# HAO1 2-Hydroxyacid oxidase 1, Homo sapiens

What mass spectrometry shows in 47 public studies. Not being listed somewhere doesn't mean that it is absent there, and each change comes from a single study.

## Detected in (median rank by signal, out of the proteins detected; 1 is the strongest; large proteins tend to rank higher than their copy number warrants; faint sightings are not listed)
- hepatocyte spheroids: no. 76 of 3200 (3 studies, 74 to 150)
- liver microtissues: no. 64 of 1300 (1 study)
- hepatocytes: no. 130 of 3500 (7 studies, 99 to 190)
- liver spheroids: no. 160 of 3700 (2 studies, 63 to 250)
- liver: no. 180 of 4700 (21 studies, middle half 140 to 250)
- primary hepatocytes: no. 240 of 4900 (3 studies, 120 to 260)
- HepaRG cells: no. 340 of 2200 (3 studies, 280 to 460)
- metastatic pancreatic ductal adenocarcinoma tumor: no. 1200 of 7000 (1 study)
- bile: no. 1000 of 2000 (2 studies, 1000 to 1100)
- liver metastasis: no. 2200 of 7000 (1 study)
- bile duct: no. 2200 of 4600 (1 study)
- pancreatic neuroendocrine neoplasm: no. 3400 of 7000 (1 study)
- U1 cells (Homo sapiens with Human immunodeficiency virus 1): no. 4300 of 6400 (1 study)
- colorectal tumor: no. 6700 of 10000 (1 study)

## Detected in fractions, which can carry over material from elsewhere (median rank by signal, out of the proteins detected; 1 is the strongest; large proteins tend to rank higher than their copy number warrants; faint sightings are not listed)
- liver, mitochondria: no. 19 of 480 (1 study)
- liver, low-speed pellet: no. 83 of 3600 (1 study)
- liver, RIPA-soluble fraction: no. 140 of 2200 (1 study)
- liver, S9 fraction: no. 100 of 850 (1 study)
- liver, microsomes: no. 320 of 3800 (1 study)
- primary hepatocytes, culture medium: no. 260 of 870 (1 study)
- liver, RIPA-insoluble fraction: no. 450 of 1600 (1 study)

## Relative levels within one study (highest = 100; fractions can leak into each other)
- hepatocytes 100, Kupffer cells 8, hepatic stellate cells 1

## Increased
- fresh-frozen tumour tissue from patients with liver or bile duct cancers; hepatocellular carcinoma vs intrahepatic cholangiocarcinoma on normal liver: 30x (n=6)
- human U1 promonocytic cells latently infected with HIV-1; DON vs untreated: 2.1x (n=3)
- human U1 promonocytic cells latently infected with HIV-1; DON plus prostratin vs untreated: 1.8x (n=3)
- human U937 promonocytic cells; DON vs untreated: 2.5x (n=3)

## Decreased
- differentiated human HepaRG hepatocyte-like cells; high-dose deoxynivalenol vs DMSO vehicle: 2.2x (n=4)
- liver tissue from patients with hepatocellular carcinoma; hepatocellular carcinoma tumor vs adjacent non-tumor tissue: 3.3x (n=124)
- liver tissue of hepatocellular carcinoma patients; hepatocellular carcinoma tumor vs matched adjacent non-tumor tissue: 2.4x (n=8)
- formalin-fixed paraffin-embedded liver tissue from patients with hepatocellular carcinoma; lymphocyte-rich hepatocellular carcinoma vs adjacent normal tissue: 2.5x (n=13)
- RIPA-soluble protein fraction of human liver tissue; severe alcohol-related hepatitis vs healthy liver: 1.7x (n=11)
- human NCI-H1944 lung adenocarcinoma cells; IFN-γ (24 h) vs no IFN-γ, both with negative control siRNA: 1.3x (n=3)

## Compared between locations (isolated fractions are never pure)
- Homo sapiens; hepatic stellate cells vs hepatocytes: 870x lower (n=3)